Title: Drosophila melanogaster Ubiquinone biosynthesis O-methyltransferase, mitochondrial (Coq3)

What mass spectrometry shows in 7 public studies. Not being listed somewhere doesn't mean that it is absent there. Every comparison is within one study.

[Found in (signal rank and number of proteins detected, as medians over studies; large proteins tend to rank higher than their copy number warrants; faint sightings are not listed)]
flight muscle | no. 1100 of 2200 (1 study)
head | no. 2700 of 5300 (3 studies, 1900 to 3600)
testis | no. 3600 of 5700 (1 study)

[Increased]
P. entomophila infection (16 h) vs uninfected — dissected guts of adult male Drosophila melanogaster — 3.3-fold (n=5)
P. entomophila infection (16 h) vs uninfected — dissected guts of adult female Drosophila melanogaster — 2.3-fold (n=5)

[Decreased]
salm knockdown vs wild type — indirect flight muscles of adult Drosophila melanogaster — 3-fold (n=2)

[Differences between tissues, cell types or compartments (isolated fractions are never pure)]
jump muscle vs flight muscle — Drosophila melanogaster — 5.8-fold lower (n=2)